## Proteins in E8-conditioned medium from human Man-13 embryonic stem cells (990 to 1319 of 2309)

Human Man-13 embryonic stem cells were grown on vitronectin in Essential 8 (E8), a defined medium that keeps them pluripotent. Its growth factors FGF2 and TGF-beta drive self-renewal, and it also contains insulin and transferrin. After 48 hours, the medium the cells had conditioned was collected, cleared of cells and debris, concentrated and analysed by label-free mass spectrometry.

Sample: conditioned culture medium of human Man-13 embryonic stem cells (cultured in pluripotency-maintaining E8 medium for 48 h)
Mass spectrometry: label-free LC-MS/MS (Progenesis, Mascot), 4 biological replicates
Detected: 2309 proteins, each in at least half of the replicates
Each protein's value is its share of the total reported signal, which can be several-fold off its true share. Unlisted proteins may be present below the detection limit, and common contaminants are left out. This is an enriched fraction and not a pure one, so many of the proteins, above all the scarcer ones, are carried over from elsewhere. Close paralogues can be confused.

990. B2R4D5 (Actin-related protein 2/3 complex subunit 3) | 87 ppm
991. RPL22L1 (Ribosomal protein eL22-like) | 87 ppm, detected in 2 of 4
992. CNN1 (Calponin-1) | 87 ppm
993. KHDRBS2 (KH domain-containing, RNA-binding, signal transduction-associated protein 2) | 87 ppm, detected in 2 of 4
994. HEL-S-106 (Epididymis secretory protein Li 106) | 86 ppm, detected in 2 of 4
995. SCUBE1 (Signal peptide, CUB and EGF-like domain-containing protein 1) | 86 ppm
996. ELAVL1 (ELAV-like protein 1) | 86 ppm
997. EEA1 (Early endosome antigen 1) | 86 ppm
998. USP9Y (Ubiquitin carboxyl-terminal hydrolase 9Y) | 86 ppm, detected in 2 of 4
999. CPVL (Carboxypeptidase) | 86 ppm
1000. RPS18 (Small ribosomal subunit protein uS13) | 86 ppm
1001. UBAP2L (Ubiquitin-associated protein 2-like) | 86 ppm
1002. AHNAK (Neuroblast differentiation-associated protein AHNAK) | 86 ppm, detected in 2 of 4
1003. RAC1/RAC3 (Ras-related C3 botulinum toxin substrate 1) | 85 ppm
1004. E9PKB5 (cDNA, FLJ93859, highly similar to Homo sapiens protein phosphatase 1A (formerly 2C), magnesium-dependent, alpha isoform (PPM1A), mRNA) | 85 ppm, detected in 2 of 4
1005. LIMA1 (LIM domain and actin-binding protein 1) | 85 ppm, detected in 2 of 4
1006. PDCD6IP (Programmed cell death 6-interacting protein) | 85 ppm, detected in 2 of 4
1007. B4DLN1 (Mitochondrial dicarboxylate carrier) | 85 ppm, detected in 2 of 4
1008. ADAM17 (ADAM metallopeptidase domain 17) | 85 ppm
1009. CCDC38 (Coiled-coil domain-containing protein 38) | 84 ppm, detected in 2 of 4
1010. B4DQ39 (cDNA FLJ55743, highly similar to DNA replication licensing factor MCM5) | 84 ppm, detected in 2 of 4
1011. TROVE2 (TROVE domain family, member 2, isoform CRA_b) | 84 ppm
1012. TWF2 (Twinfilin-2) | 84 ppm
1013. B4DLB8 (cDNA FLJ52205, highly similar to Beta-1,4-galactosyltransferase 1 (EC 2.4.1.-)) | 84 ppm
1014. NUCB2 (Nucleobindin-2) | 83 ppm
1015. EIF2S1 (Eukaryotic translation initiation factor 2 subunit 1) | 83 ppm
1016. SEPTIN9 (Septin-9) | 83 ppm, detected in 2 of 4
1017. UBE2D1 (Ubiquitin-conjugating enzyme E2D 1 (UBC4/5 homolog, yeast), isoform CRA_c) | 82 ppm
1018. NEK5 (Serine/threonine-protein kinase Nek5) | 82 ppm, detected in 2 of 4
1019. TACC3 (Transforming acidic coiled-coil-containing protein 3) | 82 ppm
1020. RPL32 (Ribosomal protein L32, isoform CRA_a) | 82 ppm
1021. RRAS2 (Ras-related protein R-Ras2) | 82 ppm
1022. IFT25 (Intraflagellar transport protein 25 homolog) | 82 ppm
1023. EIF4A2 (Eukaryotic initiation factor 4A-II) | 82 ppm
1024. H1-3/H1-1 (Histone H1.3) | 82 ppm
1025. PEPD (Xaa-Pro dipeptidase) | 81 ppm
1026. SEMA3D (Semaphorin-3D) | 81 ppm
1027. GNS (N-acetylglucosamine-6-sulfatase) | 81 ppm
1028. TSPAN4 (Tetraspanin) | 81 ppm
1029. TOPAZ1 (Protein TOPAZ1) | 81 ppm, detected in 2 of 4
1030. B4DLF5 (cDNA FLJ59332, highly similar to Hepatocyte growth factor receptor (EC 2.7.10.1)) | 81 ppm, detected in 2 of 4
1031. A0A0S2Z492 (cDNA FLJ55751, highly similar to DNA replication licensing factor MCM3) | 81 ppm, detected in 2 of 4
1032. I3V9T0 (cDNA FLJ55694, highly similar to Dipeptidyl-peptidase 1 (EC 3.4.14.1)) | 81 ppm, detected in 2 of 4
1033. TPRN (Taperin) | 81 ppm, detected in 2 of 4
1034. VDP (Vesicle docking protein p115, isoform CRA_a) | 80 ppm
1035. SERPINB9 (Serpin peptidase inhibitor, clade B (Ovalbumin), member 9, isoform CRA_a) | 80 ppm, detected in 2 of 4
1036. HSBP1 (Heat shock factor-binding protein 1) | 80 ppm
1037. B4E1Z4 (Complement C2) | 80 ppm, detected in 2 of 4
1038. LYPLA2 (Acyl-protein thioesterase 2) | 80 ppm
1039. FAM49B (Family with sequence similarity 49, member B, isoform CRA_a) | 80 ppm
1040. RAD23A (UV excision repair protein RAD23 homolog A) | 80 ppm, detected in 2 of 4
1041. FLJ00083 (FLJ00083 protein) | 80 ppm, detected in 2 of 4
1042. PLS1 (Plastin-1) | 79 ppm
1043. PGRMC1/PGRMC2 (Membrane-associated progesterone receptor component 1) | 79 ppm
1044. TP53I3 (Quinone oxidoreductase PIG3) | 79 ppm
1045. PDCL3 (Phosducin-like protein 3) | 79 ppm
1046. CPXM1 (Probable carboxypeptidase X1) | 79 ppm
1047. SGTA (Small glutamine-rich tetratricopeptide repeat-containing protein alpha) | 79 ppm
1048. DNASE2 (Deoxyribonuclease-2-alpha) | 79 ppm
1049. PGM1 (Phosphoglucomutase-1) | 79 ppm
1050. CTNNB1 (Catenin (Cadherin-associated protein), beta 1, 88kDa, isoform CRA_a) | 78 ppm
1051. CAB39 (Calcium binding protein 39, isoform CRA_a) | 78 ppm
1052. SNRP70 (Small nuclear ribonucleoprotein 70kDa polypeptide (RNP antigen), isoform CRA_b) | 78 ppm
1053. MCM2 (DNA replication licensing factor MCM2) | 78 ppm
1054. SERPINB6 (Serpin peptidase inhibitor, clade B (Ovalbumin), member 6, isoform CRA_a) | 78 ppm
1055. ST6GAL1 (Beta-galactoside alpha-2,6-sialyltransferase 1) | 78 ppm
1056. CNBP (CCHC-type zinc finger nucleic acid binding protein isoform 3) | 77 ppm
1057. NSFL1C (NSFL1 cofactor p47) | 77 ppm
1058. NPM3 (Nucleoplasmin-3) | 77 ppm
1059. SF3B1 (Splicing factor 3B subunit 1) | 77 ppm
1060. NRDC (Nardilysin) | 77 ppm
1061. LMCD1 (LIM and cysteine-rich domains protein 1) | 77 ppm
1062. FAT3 (Protocadherin Fat 3) | 77 ppm
1063. RRM2 (Ribonucleoside-diphosphate reductase subunit M2) | 77 ppm
1064. hCG_27697 (HCG27697, isoform CRA_a) | 76 ppm, detected in 2 of 4
1065. RPL23A (60S ribosomal protein L23a) | 76 ppm
1066. A8K8X0 (cDNA FLJ75187, highly similar to Homo sapiens nap1 P120) | 76 ppm
1067. EML4 (Echinoderm microtubule-associated protein-like 4) | 76 ppm
1068. RANBP1 (Ran-specific GTPase-activating protein) | 75 ppm, detected in 2 of 4
1069. B4DJ63 (Serine hydroxymethyltransferase) | 75 ppm, detected in 2 of 4
1070. ANXA3 (Annexin A3) | 75 ppm
1071. RPA3 (Replication protein A 14 kDa subunit) | 75 ppm
1072. L1CAM (Neural cell adhesion molecule L1) | 74 ppm
1073. PFDN6 (Prefoldin subunit 6, isoform CRA_b) | 74 ppm
1074. BNC1 (Zinc finger protein basonuclin-1) | 74 ppm, detected in 2 of 4
1075. COL2A1 (Collagen alpha-1(II) chain) | 74 ppm, detected in 2 of 4
1076. DRIP4 (Dopamine receptor interacting protein 4) | 74 ppm, detected in 2 of 4
1077. CSNK2A3 (Casein kinase II subunit alpha 3) | 74 ppm, detected in 2 of 4
1078. TCN2 (Transcobalamin-2) | 74 ppm
1079. SUMO1 (Small ubiquitin-related modifier) | 74 ppm
1080. DENR (Density-regulated protein) | 73 ppm
1081. GSS (Glutathione synthetase) | 73 ppm
1082. TCEB1 (Transcription elongation factor B (SIII), polypeptide 1 (15kDa, elongin C), isoform CRA_a) | 73 ppm
1083. ARPC5 (Actin-related protein 2/3 complex subunit 5) | 73 ppm
1084. SAFB/SAFB2 (Scaffold attachment factor B1) | 73 ppm
1085. CAV1 (Caveolin) | 73 ppm, detected in 2 of 4
1086. EIF3S1 (Eukaryotic translation initiation factor 3 subunit J) | 73 ppm
1087. LUC7L (LUC7-like (S. cerevisiae)) | 73 ppm
1088. COPA (Coatomer subunit alpha) | 73 ppm
1089. DKFZp686I05113 (Uncharacterized protein DKFZp686I05113) | 73 ppm, detected in 2 of 4
1090. PTPRJ (Receptor-type tyrosine-protein phosphatase eta) | 73 ppm
1091. PGM3 (Phosphoacetylglucosamine mutase) | 72 ppm
1092. EIF5 (Eukaryotic translation initiation factor 5, isoform CRA_b) | 72 ppm
1093. PRPF4B (PRP4 pre-mRNA processing factor 4 homolog B (Yeast), isoform CRA_a) | 72 ppm, detected in 2 of 4
1094. COPB2 (Coatomer subunit beta') | 72 ppm
1095. RAD23B (UV excision repair protein RAD23 homolog B) | 72 ppm
1096. DCTPP1 (dCTP pyrophosphatase 1) | 72 ppm
1097. HSPA13 (Heat shock 70 kDa protein 13) | 72 ppm
1098. SMAP (Small acidic protein) | 72 ppm
1099. EFNA5 (Ephrin-A5) | 72 ppm
1100. PCBP3 (Poly(rC)-binding protein 3) | 72 ppm, detected in 2 of 4
1101. SSBP1 (Single-stranded DNA-binding protein, mitochondrial) | 71 ppm
1102. PRDX5 (Peroxiredoxin-5, mitochondrial) | 71 ppm
1103. GSTO1 (Glutathione S-transferase omega-1) | 71 ppm
1104. GRB2 (Growth factor receptor-bound protein 2) | 70 ppm
1105. HAT1 (Histone acetyltransferase type B catalytic subunit) | 70 ppm
1106. GFUS (GDP-L-fucose synthase) | 70 ppm, detected in 2 of 4
1107. B3KWP6 (cDNA FLJ43510 fis, clone PERIC2003720, highly similar to Kinectin) | 70 ppm, detected in 2 of 4
1108. MAT1A (S-adenosylmethionine synthase isoform type-1) | 70 ppm, detected in 2 of 4
1109. STOM (Stomatin, isoform CRA_a) | 70 ppm
1110. A4D198 (cDNA FLJ60708, highly similar to Eukaryotic translation initiation factor 4H) | 70 ppm, detected in 2 of 4
1111. GALNT13 (Polypeptide N-acetylgalactosaminyltransferase 13) | 70 ppm, detected in 2 of 4
1112. A8KA74 (cDNA FLJ76065) | 70 ppm, detected in 2 of 4
1113. B3KM89 (cDNA FLJ10528 fis, clone NT2RP2000943, highly similar to Protein transport protein Sec24D) | 70 ppm
1114. LGALS1 (Galectin-1) | 69 ppm
1115. MTHFD1 (C-1-tetrahydrofolate synthase, cytoplasmic) | 69 ppm
1116. ADAMTS7 (A disintegrin and metalloproteinase with thrombospondin motifs 7) | 69 ppm
1117. BZW1 (Basic leucine zipper and W2 domain-containing protein 1) | 69 ppm
1118. TAC3 (Tachykinin 3 (Neuromedin K, neurokinin beta), isoform CRA_a) | 69 ppm
1119. SORL1 (Sortilin-related receptor, L(DLR class) A repeats-containing, isoform CRA_b) | 69 ppm
1120. BCAR1 (Breast cancer anti-estrogen resistance protein 1) | 69 ppm, detected in 2 of 4
1121. ALDH7A1 (Alpha-aminoadipic semialdehyde dehydrogenase) | 69 ppm
1122. RTN4R (Reticulon-4 receptor) | 69 ppm
1123. B4DKE0 (cDNA FLJ53473, highly similar to Peptidyl-glycine alpha-amidating monooxygenase (EC 1.14.17.3)) | 68 ppm, detected in 2 of 4
1124. TUBB3 (Tubulin beta-3 chain) | 68 ppm, detected in 2 of 4
1125. TTC1 (Tetratricopeptide repeat protein 1) | 68 ppm
1126. hCG_2024613 (HCG2024613, isoform CRA_a) | 68 ppm
1127. PSME3 (Proteasome (Prosome, macropain) activator subunit 3 (PA28 gamma Ki), isoform CRA_a) | 68 ppm
1128. COL12A1 (Collagen alpha-1(XII) chain) | 68 ppm
1129. RPL11 (Ribosomal protein L11, isoform CRA_b) | 68 ppm, detected in 2 of 4
1130. PDGFA (Platelet-derived growth factor alpha polypeptide, isoform CRA_a) | 68 ppm
1131. HSPA1L (Heat shock 70 kDa protein 1-like) | 68 ppm, detected in 2 of 4
1132. EIF5B (Eukaryotic translation initiation factor 5B) | 68 ppm
1133. PGM2L1 (Glucose 1,6-bisphosphate synthase) | 68 ppm, detected in 2 of 4
1134. GCLC (Glutamate--cysteine ligase catalytic subunit) | 68 ppm
1135. EDIL3 (EGF-like repeat and discoidin I-like domain-containing protein 3) | 67 ppm
1136. PFDN2 (Prefoldin subunit 2) | 67 ppm
1137. Q71V99 (Peptidyl-prolyl cis-trans isomerase) | 67 ppm, detected in 2 of 4
1138. PABPN1 (Polyadenylate-binding protein 2) | 67 ppm
1139. AKR1A1 (Aldo-keto reductase family 1 member A1) | 67 ppm
1140. CHMP4B (Charged multivesicular body protein 4b) | 67 ppm
1141. RPLP2 (Ribosomal protein, large, P2, isoform CRA_a) | 67 ppm, detected in 2 of 4
1142. SEC13 (Protein SEC13 homolog) | 67 ppm
1143. MCM6 (Putative uncharacterized protein MCM6) | 67 ppm
1144. SPTBN4 (Spectrin beta chain, non-erythrocytic 4) | 67 ppm
1145. ZNF207 (BUB3-interacting and GLEBS motif-containing protein ZNF207) | 66 ppm, detected in 2 of 4
1146. FAU (40S ribosomal protein S30) | 66 ppm
1147. RAB7A (Ras-related protein Rab-7a) | 66 ppm
1148. LYN (Tyrosine-protein kinase Lyn) | 66 ppm
1149. AP2M1 (AP-2 complex subunit mu) | 66 ppm
1150. SNRPC (U1 small nuclear ribonucleoprotein C) | 66 ppm, detected in 2 of 4
1151. PFDN4 (Prefoldin subunit 4) | 65 ppm, detected in 2 of 4
1152. RPS10/RPS10P5 (Small ribosomal subunit protein eS10) | 65 ppm
1153. RRM1 (Ribonucleoside-diphosphate reductase large subunit) | 65 ppm
1154. FH (Fumarate hydratase isoform 1) | 65 ppm
1155. H1-5 (Histone H1.5) | 65 ppm
1156. PRDX3 (Thioredoxin-dependent peroxide reductase, mitochondrial) | 65 ppm
1157. KTN1 (Kinectin 1 (Kinesin receptor), isoform CRA_a) | 65 ppm
1158. DDX3Y (DEAD (Asp-Glu-Ala-Asp) box polypeptide 3, Y-linked, isoform CRA_a) | 65 ppm, detected in 2 of 4
1159. LMNB2 (Lamin-B2) | 65 ppm
1160. UBE2V1 (Ubiquitin-conjugating enzyme E2 variant 1) | 65 ppm, detected in 2 of 4
1161. IDE (Insulin-degrading enzyme) | 65 ppm
1162. SF3B6 (Splicing factor 3B subunit 6) | 65 ppm
1163. ATP1B1 (Sodium/potassium-transporting ATPase subunit beta-1) | 65 ppm
1164. HNRNPM (Heterogeneous nuclear ribonucleoprotein M) | 65 ppm
1165. UBFD1 (Ubiquitin domain-containing protein UBFD1) | 65 ppm
1166. OLFML2B (Olfactomedin-like protein 2B) | 65 ppm
1167. TFRC (Transferrin receptor protein 1) | 65 ppm
1168. PPIF (Peptidyl-prolyl cis-trans isomerase) | 64 ppm
1169. HYOU1 (Hypoxia up-regulated protein 1) | 64 ppm, detected in 2 of 4
1170. PPP1R7 (Protein phosphatase 1 regulatory subunit 7) | 64 ppm
1171. ESRP2 (Epithelial splicing regulatory protein 2) | 64 ppm, detected in 2 of 4
1172. MANBA (Beta-mannosidase) | 64 ppm
1173. GFAP (Glial fibrillary acidic protein) | 64 ppm, detected in 2 of 4
1174. PSMD1 (26S proteasome non-ATPase regulatory subunit 1) | 64 ppm
1175. PSMD2 (26S proteasome non-ATPase regulatory subunit 2) | 64 ppm
1176. CTH (Cystathionine gamma-lyase) | 64 ppm
1177. HNRNPH1 (Heterogeneous nuclear ribonucleoprotein H) | 64 ppm
1178. RAB28 (Ras-related protein Rab-28) | 64 ppm, detected in 2 of 4
1179. YTHDF2 (YTH domain-containing family protein 2) | 63 ppm
1180. TOP2A (DNA topoisomerase 2-alpha) | 63 ppm
1181. PVRL2 (Nectin-2) | 63 ppm
1182. RECK (RECK protein) | 63 ppm
1183. EIF3F (Eukaryotic translation initiation factor 3 subunit F) | 63 ppm
1184. NIF3L1 (NIF3-like protein 1) | 63 ppm
1185. CST4 (Cystatin-S) | 63 ppm, detected in 2 of 4
1186. THOP1 (Thimet oligopeptidase) | 63 ppm
1187. PLCG1 (1-phosphatidylinositol 4,5-bisphosphate phosphodiesterase gamma-1) | 63 ppm, detected in 2 of 4
1188. QSOX2 (Sulfhydryl oxidase) | 63 ppm
1189. SARS (Serine--tRNA ligase, cytoplasmic) | 62 ppm
1190. HEL-S-129m (Epididymis secretory sperm binding protein Li 129m) | 62 ppm
1191. AP1B1 (AP-1 complex subunit beta-1) | 62 ppm
1192. RPL7 (Ribosomal protein L7, isoform CRA_a) | 62 ppm
1193. PLD3 (Phospholipase D family, member 3, isoform CRA_b) | 62 ppm
1194. SLC44A1 (Solute carrier family 44, member 1, isoform CRA_a) | 62 ppm, detected in 2 of 4
1195. GNB3 (Guanine nucleotide-binding protein G(I)/G(S)/G(T) subunit beta-3) | 61 ppm, detected in 2 of 4
1196. COX6B1 (Cytochrome c oxidase subunit 6B1) | 61 ppm
1197. ADGRL1 (Adhesion G protein-coupled receptor L1) | 61 ppm, detected in 2 of 4
1198. STK26 (Serine/threonine-protein kinase 26) | 61 ppm
1199. HSPB1 (Heat shock protein beta-1) | 61 ppm
1200. RAB34 (RAB34, member RAS oncogene family, isoform CRA_b) | 61 ppm
1201. AIFM1 (Apoptosis-inducing factor 1, mitochondrial) | 60 ppm
1202. ACTR2 (Actin-related protein 2) | 60 ppm
1203. TATDN1 (Putative deoxyribonuclease TATDN1) | 60 ppm
1204. IMPA1 (Inositol(Myo)-1(Or 4)-monophosphatase 1, isoform CRA_a) | 60 ppm
1205. ARF4 (ADP-ribosylation factor 4) | 59 ppm
1206. C9JSX3 (Protein arginine N-methyltransferase 5) | 59 ppm
1207. SPON1 (Spondin-1) | 59 ppm
1208. VASP (Vasodilator-stimulated phosphoprotein isoform 1) | 59 ppm
1209. B4DLA6 (cDNA FLJ54365, highly similar to DNA replication licensing factor MCM4) | 59 ppm
1210. TERF2IP (Telomeric repeat-binding factor 2-interacting protein 1) | 59 ppm, detected in 2 of 4
1211. SUSD5 (Sushi domain-containing protein 5) | 59 ppm
1212. PVRL3 (Nectin-3) | 59 ppm, detected in 2 of 4
1213. PSME2 (Proteasome activator complex subunit 2) | 58 ppm
1214. MAP3K15 (Mitogen-activated protein kinase kinase kinase 15) | 58 ppm, detected in 2 of 4
1215. KIF14 (Kinesin-like protein KIF14) | 58 ppm
1216. NLE1 (Notchless protein homolog 1) | 58 ppm, detected in 2 of 4
1217. SNX2 (Sorting nexin-2) | 58 ppm
1218. RARS1 (Arginine--tRNA ligase, cytoplasmic) | 58 ppm
1219. VTA1 (Chromosome 6 open reading frame 55, isoform CRA_b) | 58 ppm
1220. LSM2 (U6 snRNA-associated Sm-like protein LSm2) | 58 ppm
1221. B4DZJ7 (Transcription elongation factor SPT5) | 58 ppm, detected in 2 of 4
1222. PAWR (PRKC apoptosis WT1 regulator protein) | 58 ppm
1223. EFNB2 (Ephrin-B2) | 58 ppm
1224. FST (FST protein) | 57 ppm
1225. HNRPF (Heterogeneous nuclear ribonucleoprotein F, isoform CRA_a) | 57 ppm, detected in 2 of 4
1226. DSCAM (Cell adhesion molecule DSCAM) | 57 ppm, detected in 2 of 4
1227. PA2G4 (Proliferation-associated 2G4, 38kDa, isoform CRA_a) | 57 ppm, detected in 2 of 4
1228. Q5FWF9 (IGL@ protein) | 57 ppm, detected in 2 of 4
1229. REXO2 (Oligoribonuclease, mitochondrial) | 56 ppm
1230. RBBP7 (Histone-binding protein RBBP7) | 56 ppm
1231. DENND2A (DENN/MADD domain containing 2A) | 56 ppm, detected in 2 of 4
1232. GTF2F1 (General transcription factor IIF subunit 1) | 56 ppm, detected in 2 of 4
1233. B4DL32 (cDNA FLJ59922, highly similar to Keratin, type II cytoskeletal 5) | 56 ppm, detected in 2 of 4
1234. PPP6C (Serine/threonine-protein phosphatase) | 56 ppm
1235. COPB1 (Coatomer subunit beta) | 56 ppm
1236. SNRNP200 (U5 small nuclear ribonucleoprotein 200 kDa helicase) | 56 ppm
1237. LUZP1 (Leucine zipper protein 1, isoform CRA_a) | 55 ppm
1238. ANOS1 (Anosmin-1) | 55 ppm
1239. UROD (Uroporphyrinogen decarboxylase) | 55 ppm
1240. BANF1 (Barrier to autointegration factor 1, isoform CRA_a) | 55 ppm
1241. LINGO1 (Leucine-rich repeat and immunoglobulin-like domain-containing nogo receptor-interacting protein 1) | 55 ppm
1242. H3BSV8 (cDNA, FLJ96276, highly similar to Homo sapiens G1 to S phase transition 1 (GSPT1), mRNA) | 55 ppm, detected in 2 of 4
1243. PPAT (Amidophosphoribosyltransferase) | 55 ppm
1244. F8WE13 (cDNA FLJ57671, highly similar to SWI/SNF-related matrix-associated actin-dependent regulator of chromatin subfamily C member 1) | 54 ppm, detected in 2 of 4
1245. Q9NPL4 (ENO3, muscle enolase 3 beta) | 54 ppm
1246. RBM3 (LP5581) | 54 ppm
1247. HNRNPL (Heterogeneous nuclear ribonucleoprotein L) | 54 ppm, detected in 2 of 4
1248. GCA (Grancalcin) | 54 ppm, detected in 2 of 4
1249. AP2A1 (AP-2 complex subunit alpha-1) | 54 ppm
1250. B4DEJ6 (cDNA FLJ50752, highly similar to FAS-associated factor 1) | 54 ppm, detected in 2 of 4
1251. NAPA (N-ethylmaleimide-sensitive factor attachment protein, alpha, isoform CRA_c) | 54 ppm
1252. CTSH (Pro-cathepsin H) | 54 ppm
1253. ACO2 (Aconitate hydratase, mitochondrial) | 54 ppm, detected in 2 of 4
1254. ITIH5 (Inter-alpha-trypsin inhibitor heavy chain H5) | 54 ppm, detected in 2 of 4
1255. EPHB4 (Ephrin type-B receptor 4) | 54 ppm, detected in 2 of 4
1256. MAN2B1 (Lysosomal alpha-mannosidase) | 53 ppm, detected in 2 of 4
1257. IPO9 (Importin-9) | 53 ppm
1258. MTAP (S-methyl-5'-thioadenosine phosphorylase) | 53 ppm, detected in 2 of 4
1259. RTCB (RNA-splicing ligase RtcB homolog) | 53 ppm
1260. CROCC (Rootletin) | 53 ppm, detected in 2 of 4
1261. PSMD11 (26S proteasome non-ATPase regulatory subunit 11) | 52 ppm
1262. YBX1 (Y-box-binding protein 1) | 52 ppm, detected in 2 of 4
1263. MCM3 (Minichromosome maintenance complex component 3 isoform 1) | 52 ppm, detected in 2 of 4
1264. CST6 (Cystatin-M) | 52 ppm
1265. PTPRD (Receptor-type tyrosine-protein phosphatase delta) | 52 ppm
1266. SLC7A5 (Large neutral amino acids transporter small subunit 1) | 52 ppm, detected in 2 of 4
1267. TMEM132B (Transmembrane protein 132B) | 52 ppm
1268. CHGB (Secretogranin-1) | 52 ppm
1269. CETN2 (Centrin-2) | 52 ppm
1270. HSPG2 (Heparan sulfate proteoglycan 2 (Perlecan), isoform CRA_b) | 52 ppm
1271. SHMT2 (Serine hydroxymethyltransferase, mitochondrial) | 52 ppm, detected in 2 of 4
1272. COL5A1 (Collagen alpha-1(V) chain) | 52 ppm
1273. B2RE46 (cDNA, FLJ96923, highly similar to Homo sapiens ribophorin II (RPN2), mRNA) | 51 ppm, detected in 2 of 4
1274. DCUN1D1 (DCN1-like protein 1) | 51 ppm
1275. MAP3K19 (Mitogen-activated protein kinase kinase kinase 19) | 51 ppm, detected in 2 of 4
1276. PPP2R1B (Serine/threonine-protein phosphatase 2A 65 kDa regulatory subunit A beta isoform) | 51 ppm, detected in 2 of 4
1277. TXNL4A (Thioredoxin-like protein 4A) | 51 ppm
1278. H0YIN7 (Peptidase M24 domain-containing protein) | 51 ppm, detected in 2 of 4
1279. LPP (Lipoma-preferred partner) | 50 ppm
1280. HSPBP1 (Hsp70-binding protein 1) | 50 ppm
1281. RAB21 (RAB21, member RAS oncogene family, isoform CRA_a) | 50 ppm
1282. FERMT1 (Fermitin family homolog 1) | 50 ppm, detected in 2 of 4
1283. AIF1L (Allograft inflammatory factor 1-like) | 50 ppm
1284. F5GYJ8 (cDNA FLJ56307, highly similar to Ubiquitin thioesterase protein OTUB1 (EC 3.4.-.-)) | 50 ppm, detected in 2 of 4
1285. PACSIN3 (Protein kinase C and casein kinase substrate in neurons protein 3) | 50 ppm, detected in 2 of 4
1286. RPL23 (Ribosomal protein L23, isoform CRA_b) | 49 ppm, detected in 2 of 4
1287. IGF2R (Cation-independent mannose-6-phosphate receptor) | 49 ppm
1288. HEBP2 (Heme-binding protein 2) | 49 ppm
1289. PTPsigma (PTPsigma-(Brain)) | 49 ppm, detected in 2 of 4
1290. LOC392647 (Similar to mKIAA0038 protein) | 49 ppm, detected in 2 of 4
1291. ITGB1 (Integrin beta-1) | 49 ppm
1292. TXNDC5 (TXNDC5 protein) | 49 ppm, detected in 2 of 4
1293. B4E299 (cDNA FLJ54574, highly similar to Staphylococcal nuclease domain-containing protein 1) | 49 ppm, detected in 2 of 4
1294. SRP9 (Signal recognition particle 9 kDa protein) | 49 ppm, detected in 2 of 4
1295. ERBB2 (Receptor tyrosine-protein kinase erbB-2) | 49 ppm
1296. PLEC (Plectin) | 49 ppm
1297. hCG_2005638 (HCG2005638, isoform CRA_a) | 49 ppm
1298. EXT2 (Exostosin-2) | 49 ppm
1299. MYCN (N-myc proto-oncogene protein) | 49 ppm, detected in 2 of 4
1300. RAB5C (RAB5C, member RAS oncogene family, isoform CRA_a) | 49 ppm, detected in 2 of 4
1301. MT1X (Metallothionein-1X) | 49 ppm, detected in 2 of 4
1302. METAP2 (Methionine aminopeptidase 2) | 49 ppm
1303. YBX3 (Y-box-binding protein 3) | 48 ppm
1304. PDGFD (Platelet-derived growth factor D) | 48 ppm
1305. AP1G1 (AP-1 complex subunit gamma-1) | 48 ppm
1306. Q14329 (Farnesyl pyrophosphate synthetase like-4 protein) | 48 ppm, detected in 2 of 4
1307. RPL28 (60S ribosomal protein L28) | 48 ppm, detected in 2 of 4
1308. COL4A3BP (Collagen, type IV, alpha 3 (Goodpasture antigen) binding protein, isoform CRA_a) | 48 ppm, detected in 2 of 4
1309. PVR (Poliovirus receptor) | 48 ppm, detected in 2 of 4
1310. SCRN1 (Secernin 1) | 47 ppm
1311. DDAH2 (Putative hydrolase DDAH2) | 47 ppm
1312. RGPD3 (RanBP2-like and GRIP domain-containing protein 3) | 47 ppm, detected in 2 of 4
1313. LIMK2 (LIM domain kinase 2) | 47 ppm, detected in 2 of 4
1314. TXNDC16 (TXNDC16 protein) | 47 ppm
1315. PPM1B (Protein phosphatase 1B) | 47 ppm
1316. NOLC1 (Nucleolar and coiled-body phosphoprotein 1) | 47 ppm, detected in 2 of 4
1317. RAE1 (mRNA export factor) | 47 ppm
1318. ACO1 (Cytoplasmic aconitate hydratase) | 47 ppm
1319. GJA1 (Gap junction alpha-1 protein) | 47 ppm